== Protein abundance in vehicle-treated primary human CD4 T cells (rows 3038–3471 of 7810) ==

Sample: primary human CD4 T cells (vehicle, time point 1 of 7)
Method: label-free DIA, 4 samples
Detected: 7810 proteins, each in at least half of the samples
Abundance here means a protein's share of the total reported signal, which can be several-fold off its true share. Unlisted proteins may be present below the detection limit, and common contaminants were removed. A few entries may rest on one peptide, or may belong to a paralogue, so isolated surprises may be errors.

Gene	Protein name	Abundance (ppm)
VPS28	Vacuolar protein sorting-associated protein 28 homolog	31
HAUS5	HAUS augmin-like complex subunit 5	31
NLE1	Notchless protein homolog 1	31
SRR	Serine racemase	31
COMMD3	COMM domain-containing protein 3	31
TMEM258	Dolichyl-diphosphooligosaccharide--protein glycosyltransferase subunit TMEM258	31
TOM1	Target of Myb1 membrane trafficking protein	31
RTL8C/RTL8B	Retrotransposon Gag-like protein 8C	31
OTUD4	OTU domain-containing protein 4	31
PPP2R5A	Serine/threonine-protein phosphatase 2A 56 kDa regulatory subunit alpha isoform	31
NADSYN1	Glutamine-dependent NAD(+) synthetase	31
IFT25	Intraflagellar transport protein 25 homolog	31
FAM98A	Protein FAM98A	31
FNBP4	Formin-binding protein 4	31
CENPC	Centromere protein C	31
FDX1	Adrenodoxin, mitochondrial	31
ARID3B	AT-rich interactive domain-containing protein 3B	31
FXR2	RNA-binding protein FXR2	31
KLC2	Kinesin light chain 2	31
BLOC1S1	Biogenesis of lysosome-related organelles complex 1 subunit 1	31
ARSA	Arylsulfatase A	31
TIMM23	Mitochondrial import inner membrane translocase subunit Tim23	31
CXorf38	Uncharacterized protein CXorf38	31
ZC3H7B	Zinc finger CCCH domain-containing protein 7B	31
CSTF1	Cleavage stimulation factor subunit 1	31
PCYT2	Ethanolamine-phosphate cytidylyltransferase	31
CYTH4	Cytohesin-4	31
SPATA13	Spermatogenesis-associated protein 13	31
EMC3	ER membrane protein complex subunit 3	31
TBC1D5	TBC1 domain family member 5	31
OCC1	Overexpressed in colon carcinoma 1 protein	31
BTLA	B- and T-lymphocyte attenuator	31
PM20D2	Xaa-Arg dipeptidase	31
TJAP1	Tight junction-associated protein 1	31
HS1BP3	HCLS1-binding protein 3	31
SNX27	Sorting nexin-27	31
PLBD2	Putative phospholipase B-like 2	31
TLE3	Transducin-like enhancer protein 3	31
BCL7B	B-cell CLL/lymphoma 7 protein family member B	31
MTMR6	Phosphatidylinositol-3,5-bisphosphate 3-phosphatase MTMR6	31
TST	Thiosulfate sulfurtransferase	31
APOE	Apolipoprotein E	31
ACVR1	Activin receptor type-1	31
GRK5	G protein-coupled receptor kinase 5	31
FHL1	Four and a half LIM domains protein 1	31
MTFP1	Mitochondrial fission process protein 1	31
RP2	Protein XRP2	31
DIABLO	Diablo IAP-binding mitochondrial protein	31
CHD1L	Chromodomain-helicase-DNA-binding protein 1-like	30
STX6	Syntaxin-6	30
ATAD1	Outer mitochondrial transmembrane helix translocase	30
PRKAR1B	cAMP-dependent protein kinase type I-beta regulatory subunit	30
TBC1D13	TBC1 domain family member 13	30
UFC1	Ubiquitin-fold modifier-conjugating enzyme 1	30
LZTFL1	Leucine zipper transcription factor-like protein 1	30
P4HA1	Prolyl 4-hydroxylase subunit alpha-1	30
EIF1AX	Eukaryotic translation initiation factor 1A, X-chromosomal	30
CTDSPL2	CTD small phosphatase-like protein 2	30
ATG7	Ubiquitin-like modifier-activating enzyme ATG7	30
SLC25A19	Mitochondrial thiamine pyrophosphate carrier	30
AURKAIP1	Small ribosomal subunit protein mS38	30
SPAST	Spastin	30
BABAM1	BRISC and BRCA1-A complex member 1	30
TXNDC9	Thioredoxin domain-containing protein 9	30
BCL2L1	Bcl-2-like protein 1	30
RUNX2	Runt-related transcription factor 2	30
IQGAP3	Ras GTPase-activating-like protein IQGAP3	30
WDR48	WD repeat-containing protein 48	30
VPS26B	Vacuolar protein sorting-associated protein 26B	30
CD46	Membrane cofactor protein	30
KLC4	Kinesin light chain 4	30
C11orf98	Uncharacterized protein C11orf98	30
SLC1A4	Neutral amino acid transporter A	30
ZNF638	Zinc finger protein 638	30
EEF1A2	Elongation factor 1-alpha 2	30
NCAPG2	Condensin-2 complex subunit G2	30
PWP1	Periodic tryptophan protein 1 homolog	30
NOL6	Nucleolar protein 6	30
JAML	Junctional adhesion molecule-like	30
DDX60	Probable ATP-dependent RNA helicase DDX60	30
EXOC4	Exocyst complex component 4	30
PPP3R1	Calcineurin subunit B type 1	30
SRCAP	Helicase SRCAP	30
MBD1	Methyl-CpG-binding domain protein 1	30
GTF2A1	Transcription initiation factor IIA subunit 1	30
ARMC6	Armadillo repeat-containing protein 6	30
WDR75	WD repeat-containing protein 75	30
METTL26	Methyltransferase-like 26	30
MRPL46	Large ribosomal subunit protein mL46	30
KDSR	3-ketodihydrosphingosine reductase	30
DHX38	Pre-mRNA-splicing factor ATP-dependent RNA helicase PRP16	30
RIOX2	Ribosomal oxygenase 2	30
GID8	Glucose-induced degradation protein 8 homolog	30
THUMPD3	tRNA (guanine(6)-N(2))-methyltransferase THUMP3	30
SETD1A	Histone-lysine N-methyltransferase SETD1A	30
PALM2AKAP2	PALM2-AKAP2 fusion protein	30
BTN3A3	Butyrophilin subfamily 3 member A3	30
DDX54	ATP-dependent RNA helicase DDX54	30
AAMDC	Mth938 domain-containing protein	30
ERI1	3'-5' exoribonuclease 1	30
MECP2	Methyl-CpG-binding protein 2	30
FAM76B	Protein FAM76B	30
COX20	Cytochrome c oxidase assembly protein COX20, mitochondrial	30
ABR	Active breakpoint cluster region-related protein	30
POFUT1	GDP-fucose protein O-fucosyltransferase 1	30
NFATC1	Nuclear factor of activated T-cells, cytoplasmic 1	29
VPS33B	Vacuolar protein sorting-associated protein 33B	29
MAIP1	m-AAA protease-interacting protein 1, mitochondrial	29
NDC80	Kinetochore protein NDC80 homolog	29
UTP15	U3 small nucleolar RNA-associated protein 15 homolog	29
PPIE	Peptidyl-prolyl cis-trans isomerase E	29
CCDC6	Coiled-coil domain-containing protein 6	29
MCRIP1	Mapk-regulated corepressor-interacting protein 1	29
NIPBL	Nipped-B-like protein	29
CUTC	Copper homeostasis protein cutC homolog	29
EXOC2	Exocyst complex component 2	29
HECTD1	E3 ubiquitin-protein ligase HECTD1	29
VWA8	von Willebrand factor A domain-containing protein 8	29
REXO2	Oligoribonuclease, mitochondrial	29
HIBCH	3-hydroxyisobutyryl-CoA hydrolase, mitochondrial	29
CRBN	Protein cereblon	29
STAMBP	STAM-binding protein	29
ZFAND1	AN1-type zinc finger protein 1	29
RANBP10	Ran-binding protein 10	29
WDR26	WD repeat-containing protein 26	29
BCAS2	Pre-mRNA-splicing factor SPF27	29
NT5C3A	Cytosolic 5'-nucleotidase 3A	29
REPS1	RalBP1-associated Eps domain-containing protein 1	29
AIDA	Axin interactor, dorsalization-associated protein	29
ARIH2	E3 ubiquitin-protein ligase ARIH2	29
ERLIN1	Erlin-1	29
MAP4K4	Mitogen-activated protein kinase kinase kinase kinase 4	29
PTBP2	Polypyrimidine tract-binding protein 2	29
NUMB	Protein numb homolog	29
TDP2	Tyrosyl-DNA phosphodiesterase 2	29
SPART	Spartin	29
TRAFD1	TRAF-type zinc finger domain-containing protein 1	29
DUS3L	tRNA-dihydrouridine(47) synthase [NAD(P)(+)]-like	29
CYB5A	Cytochrome b5	29
GLUL	Glutamine synthetase	29
RBMS1	RNA-binding motif, single-stranded-interacting protein 1	29
UHRF2	E3 ubiquitin-protein ligase UHRF2	29
ARFGAP1	ADP-ribosylation factor GTPase-activating protein 1	29
AKAP8L	A-kinase anchor protein 8-like	29
ZMAT2	Zinc finger matrin-type protein 2	29
NDFIP1	NEDD4 family-interacting protein 1	29
EMP3	Epithelial membrane protein 3	29
CLASP2	CLIP-associating protein 2	29
DNTTIP2	Deoxynucleotidyltransferase terminal-interacting protein 2	29
HCFC2	Host cell factor 2	29
RIDA	2-iminobutanoate/2-iminopropanoate deaminase	29
NOP10	H/ACA ribonucleoprotein complex subunit 3	29
EXOC7	Exocyst complex component 7	29
GAK	Cyclin-G-associated kinase	29
SH2D3C	SH2 domain-containing protein 3C	29
GTF3C3	General transcription factor 3C polypeptide 3	29
SREK1	Splicing regulatory glutamine/lysine-rich protein 1	29
INTS6	Integrator complex subunit 6	29
VPS26C	Vacuolar protein sorting-associated protein 26C	29
CNOT2	CCR4-NOT transcription complex subunit 2	29
SCRIB	Protein scribble homolog	29
GADD45GIP1	Large ribosomal subunit protein mL64	29
CIAO2A	Cytosolic iron-sulfur assembly component 2A	29
NOL9	Polynucleotide 5'-hydroxyl-kinase NOL9	29
EHMT2	Histone-lysine N-methyltransferase EHMT2	29
WDR3	WD repeat-containing protein 3	29
POLR1G	DNA-directed RNA polymerase I subunit RPA34	29
GCDH	Glutaryl-CoA dehydrogenase, mitochondrial	29
MT-ND2	NADH-ubiquinone oxidoreductase chain 2	29
BRAT1	Integrator complex assembly factor BRAT1	29
TMEM245	Transmembrane protein 245	28
FBXO6	F-box only protein 6	28
NUP37	Nucleoporin Nup37	28
PCM1	Pericentriolar material 1 protein	28
NRM	Nurim	28
CLEC2B	C-type lectin domain family 2 member B	28
BROX	BRO1 domain-containing protein BROX	28
MGME1	Mitochondrial genome maintenance exonuclease 1	28
THEM4	Acyl-coenzyme A thioesterase THEM4	28
TMCO1	Calcium load-activated calcium channel	28
ARMT1	Damage-control phosphatase ARMT1	28
GOLPH3L	Golgi phosphoprotein 3-like	28
NPM3	Nucleoplasmin-3	28
NGLY1	Peptide-N(4)-(N-acetyl-beta-glucosaminyl)asparagine amidase	28
MRPS18A	Large ribosomal subunit protein mL66	28
AASDHPPT	L-aminoadipate-semialdehyde dehydrogenase-phosphopantetheinyl transferase	28
TRAPPC1	Trafficking protein particle complex subunit 1	28
COG1	Conserved oligomeric Golgi complex subunit 1	28
POLR1C	DNA-directed RNA polymerases I and III subunit RPAC1	28
TMED7	Transmembrane emp24 domain-containing protein 7	28
TOR1A	Torsin-1A	28
VPS36	Vacuolar protein-sorting-associated protein 36	28
TMEM63A	Mechanosensitive cation channel TMEM63A	28
AP1S2	AP-1 complex subunit sigma-2	28
GPD2	Glycerol-3-phosphate dehydrogenase, mitochondrial	28
TAPBPL	Tapasin-related protein	28
EEA1	Early endosome antigen 1	28
SLC7A5	Large neutral amino acids transporter small subunit 1	28
ZC3H13	Zinc finger CCCH domain-containing protein 13	28
PQBP1	Polyglutamine-binding protein 1	28
ARHGAP27	Rho GTPase-activating protein 27	28
SLC35B2	Adenosine 3'-phospho 5'-phosphosulfate transporter 1	28
CNOT3	CCR4-NOT transcription complex subunit 3	28
DDX19B	ATP-dependent RNA helicase DDX19B	28
MLKL	Mixed lineage kinase domain-like protein	28
GALK2	N-acetylgalactosamine kinase	28
CAPN7	Calpain-7	28
MRPL21	Large ribosomal subunit protein bL21m	28
UQCR10	Cytochrome b-c1 complex subunit 9	28
EXOSC5	Exosome complex component RRP46	28
LPCAT4	Lysophospholipid acyltransferase LPCAT4	28
MRPL27	Large ribosomal subunit protein bL27m	28
TACC1	Transforming acidic coiled-coil-containing protein 1	28
TXNRD2	Thioredoxin reductase 2, mitochondrial	28
TM9SF4	Transmembrane 9 superfamily member 4	28
TUBG2	Tubulin gamma-2 chain	28
GOLGA3	Golgin subfamily A member 3	28
LRRC58	Leucine-rich repeat-containing protein 58	28
FUCA1	Tissue alpha-L-fucosidase	28
HTRA2	Serine protease HTRA2, mitochondrial	28
TMED2	Transmembrane emp24 domain-containing protein 2	28
PPP4R3B	Serine/threonine-protein phosphatase 4 regulatory subunit 3B	28
DHCR24	Delta(24)-sterol reductase	28
NSMCE4A	Non-structural maintenance of chromosomes element 4 homolog A	28
APOL3	Apolipoprotein L3	28
ACD	Adrenocortical dysplasia protein homolog	28
GNG5	Guanine nucleotide-binding protein G(I)/G(S)/G(O) subunit gamma-5	28
CHAF1B	Chromatin assembly factor 1 subunit B	28
ISCA2	Iron-sulfur cluster assembly 2 homolog, mitochondrial	28
MAP3K7	Mitogen-activated protein kinase kinase kinase 7	28
ARPP19	cAMP-regulated phosphoprotein 19	28
TIMM22	Mitochondrial import inner membrane translocase subunit Tim22	28
MVB12A	Multivesicular body subunit 12A	28
CTDNEP1	CTD nuclear envelope phosphatase 1	27
VPS39	Vam6/Vps39-like protein	27
GNL3L	Guanine nucleotide-binding protein-like 3-like protein	27
TAF9B	Transcription initiation factor TFIID subunit 9B	27
MIDEAS	Mitotic deacetylase-associated SANT domain protein	27
PPOX	Protoporphyrinogen oxidase	27
RBMXL1	RNA binding motif protein, X-linked-like-1	27
FTL	Ferritin light chain	27
DNAJC21	DnaJ homolog subfamily C member 21	27
CDC34	Ubiquitin-conjugating enzyme E2 R1	27
DBR1	Lariat debranching enzyme	27
NCK2	Cytoplasmic protein NCK2	27
ST3GAL1	CMP-N-acetylneuraminate-beta-galactosamide-alpha-2,3-sialyltransferase 1	27
FTH1	Ferritin heavy chain	27
FOCAD	Focadhesin	27
TRMT10C	tRNA methyltransferase 10 homolog C	27
NACC1	Nucleus accumbens-associated protein 1	27
UBQLN1	Ubiquilin-1	27
HDHD2	Haloacid dehalogenase-like hydrolase domain-containing protein 2	27
KLF13	Krueppel-like factor 13	27
INTS5	Integrator complex subunit 5	27
CASP6	Caspase-6	27
DEGS1	Sphingolipid delta(4)-desaturase DES1	27
IKBKE	Inhibitor of nuclear factor kappa-B kinase subunit epsilon	27
CHMP2B	Charged multivesicular body protein 2b	27
CCDC25	Coiled-coil domain-containing protein 25	27
NUDT3	Diphosphoinositol polyphosphate phosphohydrolase 1	27
OPA3	Optic atrophy 3 protein	27
SAAL1	Protein SAAL1	27
CAMK1	Calcium/calmodulin-dependent protein kinase type 1	27
UPF3B	Regulator of nonsense transcripts 3B	27
MIA2	Melanoma inhibitory activity protein 2	27
QNG1	Queuosine 5'-phosphate N-glycosylase/hydrolase	27
URB1	Nucleolar pre-ribosomal-associated protein 1	27
ERLEC1	Endoplasmic reticulum lectin 1	27
NSUN4	5-cytosine rRNA methyltransferase NSUN4	27
P2RX4	P2X purinoceptor 4	27
CD28	T-cell-specific surface glycoprotein CD28	27
MRPS5	Small ribosomal subunit protein uS5m	27
ITPR3	Inositol 1,4,5-trisphosphate-gated calcium channel ITPR3	27
METTL1	tRNA (guanine-N(7)-)-methyltransferase	27
PLCL2	Inactive phospholipase C-like protein 2	27
ALG12	Dol-P-Man:Man(7)GlcNAc(2)-PP-Dol alpha-1,6-mannosyltransferase	27
USP3	Ubiquitin carboxyl-terminal hydrolase 3	27
SMIM20	Small integral membrane protein 20	27
RPS6KB2	Ribosomal protein S6 kinase beta-2	27
RBM19	Probable RNA-binding protein 19	27
POGLUT1	Protein O-glucosyltransferase 1	27
MAP2K7	Dual specificity mitogen-activated protein kinase kinase 7	27
UBE2E1	Ubiquitin-conjugating enzyme E2 E1	27
RASA2	Ras GTPase-activating protein 2	27
RBM34	RNA-binding protein 34	27
MED15	Mediator of RNA polymerase II transcription subunit 15	27
TRAPPC8	Trafficking protein particle complex subunit 8	27
NOC3L	Nucleolar complex protein 3 homolog	27
CMPK2	UMP-CMP kinase 2, mitochondrial	27
TRAF2	TNF receptor-associated factor 2	27
ANKHD1	Ankyrin repeat and KH domain-containing protein 1	27
L3MBTL3	Lethal(3)malignant brain tumor-like protein 3	27
PPP4R3A	Serine/threonine-protein phosphatase 4 regulatory subunit 3A	27
DERPC	Decreased expression in renal and prostate cancer protein	27
NR2C2AP	Nuclear receptor 2C2-associated protein	27
NCAPD3	Condensin-2 complex subunit D3	27
TIMM50	Mitochondrial import inner membrane translocase subunit TIM50	27
PRUNE1	Exopolyphosphatase PRUNE1	26
HSPA4L	Heat shock 70 kDa protein 4L	26
NCBP2	Nuclear cap-binding protein subunit 2	26
APOO	MICOS complex subunit MIC26	26
CD27	CD27 antigen	26
GOLGA2	Golgin subfamily A member 2	26
UBLCP1	Ubiquitin-like domain-containing CTD phosphatase 1	26
WDR91	WD repeat-containing protein 91	26
ASCC2	Activating signal cointegrator 1 complex subunit 2	26
VPS37B	Vacuolar protein sorting-associated protein 37B	26
MCM3AP	Germinal-center associated nuclear protein	26
CCDC134	Coiled-coil domain-containing protein 134	26
RFX1	MHC class II regulatory factor RFX1	26
HAUS6	HAUS augmin-like complex subunit 6	26
MRPL17	Large ribosomal subunit protein bL17m	26
OSBPL9	Oxysterol-binding protein-related protein 9	26
GZMM	Granzyme M	26
FGR	Tyrosine-protein kinase Fgr	26
MIA3	Transport and Golgi organization protein 1 homolog	26
INTS3	Integrator complex subunit 3	26
SLC16A1	Monocarboxylate transporter 1	26
NVL	Nuclear valosin-containing protein-like	26
TBC1D9B	TBC1 domain family member 9B	26
UBAP1	Ubiquitin-associated protein 1	26
GLA	Alpha-galactosidase A	26
ISY1	Pre-mRNA-splicing factor ISY1 homolog	26
NABP2	SOSS complex subunit B1	26
RPP30	Ribonuclease P protein subunit p30	26
MON2	Protein MON2 homolog	26
RBMX2	RNA-binding motif protein, X-linked 2	26
TFIP11	Tuftelin-interacting protein 11	26
RABGAP1	Rab GTPase-activating protein 1	26
DDX31	ATP-dependent DNA helicase DDX31	26
SLC12A6	Solute carrier family 12 member 6	26
ZCCHC9	Zinc finger CCHC domain-containing protein 9	26
CTPS2	CTP synthase 2	26
PRKACA	cAMP-dependent protein kinase catalytic subunit alpha	26
ISCU	Iron-sulfur cluster assembly enzyme ISCU	26
PPP1R12C	Protein phosphatase 1 regulatory subunit 12C	26
NOL7	U3 small nucleolar RNA-associated protein NOL7	26
DHPS	Deoxyhypusine synthase	26
TIMM10	Mitochondrial import inner membrane translocase subunit Tim10	26
CDK8	Cyclin-dependent kinase 8	26
METTL13	eEF1A lysine and N-terminal methyltransferase	26
EIPR1	EARP and GARP complex-interacting protein 1	26
FBXO22	F-box only protein 22	26
LSM14B	Protein LSM14 homolog B	26
TMEM50A	Transmembrane protein 50A	26
INTS2	Integrator complex subunit 2	26
VIPAS39	Spermatogenesis-defective protein 39 homolog	26
GAA	Lysosomal alpha-glucosidase	26
LTN1	E3 ubiquitin-protein ligase listerin	26
UBE4A	Ubiquitin conjugation factor E4 A	26
HCCS	Holocytochrome c-type synthase	26
METTL3	N(6)-adenosine-methyltransferase catalytic subunit METTL3	26
SLAMF1	Signaling lymphocytic activation molecule	26
SPC24	Kinetochore protein Spc24	26
CHRAC1	Chromatin accessibility complex protein 1	26
LCMT1	Leucine carboxyl methyltransferase 1	26
MGAT2	Alpha-1,6-mannosyl-glycoprotein 2-beta-N-acetylglucosaminyltransferase	26
ELOA	Elongin-A	26
RAPGEF1	Rap guanine nucleotide exchange factor 1	26
RAB22A	Ras-related protein Rab-22A	26
AMPD3	AMP deaminase 3	26
HSD17B8	(3R)-3-hydroxyacyl-CoA dehydrogenase	26
QDPR	Dihydropteridine reductase	26
MAGED1	Melanoma-associated antigen D1	26
TIMM17B	Mitochondrial import inner membrane translocase subunit Tim17-B	26
RUNX1	Runt-related transcription factor 1	26
CTSA	Lysosomal protective protein	26
CSNK1D	Casein kinase I isoform delta	26
NEDD9	Enhancer of filamentation 1	26
ATF7IP	Activating transcription factor 7-interacting protein 1	26
AATF	Protein AATF	26
NCKIPSD	NCK-interacting protein with SH3 domain	26
BRD2	Bromodomain-containing protein 2	26
BOLA1	BolA-like protein 1	26
SLBP	Histone RNA hairpin-binding protein	26
HIGD1A	HIG1 domain family member 1A, mitochondrial	26
PHRF1	PHD and RING finger domain-containing protein 1	26
POLR2J	DNA-directed RNA polymerase II subunit RPB11-a	26
RPL7L1	Ribosomal protein uL30-like	26
GLE1	mRNA export factor GLE1	26
INCENP	Inner centromere protein	26
COQ8A	Atypical kinase COQ8A, mitochondrial	26
TMEM9B	Transmembrane protein 9B	26
DIP2B	Disco-interacting protein 2 homolog B	26
FADS2	Acyl-CoA 6-desaturase	26
COPS6	COP9 signalosome complex subunit 6	26
PTGIS	Prostacyclin synthase	25
GTF3C1	General transcription factor 3C polypeptide 1	25
TMIGD2	Transmembrane and immunoglobulin domain-containing protein 2	25
PPP2CB	Serine/threonine-protein phosphatase 2A catalytic subunit beta isoform	25
TAF7	Transcription initiation factor TFIID subunit 7	25
CAMK2G	Calcium/calmodulin-dependent protein kinase type II subunit gamma	25
VPS18	Vacuolar protein sorting-associated protein 18 homolog	25
PPCS	Phosphopantothenate--cysteine ligase	25
POLR2D	DNA-directed RNA polymerase II subunit RPB4	25
POLA1	DNA polymerase alpha catalytic subunit	25
SAMD9L	Sterile alpha motif domain-containing protein 9-like	25
PCF11	Pre-mRNA cleavage complex 2 protein Pcf11	25
MGMT	Methylated-DNA--protein-cysteine methyltransferase	25
RHOC	Rho-related GTP-binding protein RhoC	25
EMC6	ER membrane protein complex subunit 6	25
BIRC6	Dual E2 ubiquitin-conjugating enzyme/E3 ubiquitin-protein ligase BIRC6	25
R3HDM4	R3H domain-containing protein 4	25
UBE2T	Ubiquitin-conjugating enzyme E2 T	25
ZNF330	Zinc finger protein 330	25
ANAPC15	Anaphase-promoting complex subunit 15	25
CHMP6	Charged multivesicular body protein 6	25
PREX1	Phosphatidylinositol 3,4,5-trisphosphate-dependent Rac exchanger 1 protein	25
JUND	Transcription factor JunD	25
CYB5R4	Cytochrome b5 reductase 4	25
ALDH4A1	Delta-1-pyrroline-5-carboxylate dehydrogenase, mitochondrial	25
ADD2	Beta-adducin	25
CCDC12	Coiled-coil domain-containing protein 12	25
DTD1	D-aminoacyl-tRNA deacylase 1	25
H2BC20P/H2BC19P	Putative histone H2B type 2-C	25
PFKM	ATP-dependent 6-phosphofructokinase, muscle type	25
SEMA4D	Semaphorin-4D	25
ZBTB8OS	Protein archease	25
PITPNM1	Membrane-associated phosphatidylinositol transfer protein 1	25
POU2F2	POU domain, class 2, transcription factor 2	25
CYBA	Cytochrome b-245 light chain	25
CYB5R1	NADH-cytochrome b5 reductase 1	25
CARD19	Caspase recruitment domain-containing protein 19	25
PSMB7	Proteasome subunit beta type-7	25
TSPAN14	Tetraspanin-14	25
TMF1	TATA element modulatory factor	25
MAU2	MAU2 chromatid cohesion factor homolog	25
PNO1	RNA-binding protein PNO1	25
METTL16	RNA N(6)-adenosine-methyltransferase METTL16	25
PPCDC	Phosphopantothenoylcysteine decarboxylase	25
SHPK	Sedoheptulokinase	25
PPP1R10	Serine/threonine-protein phosphatase 1 regulatory subunit 10	25
UBE2E2	Ubiquitin-conjugating enzyme E2 E2	25
AFDN	Afadin	25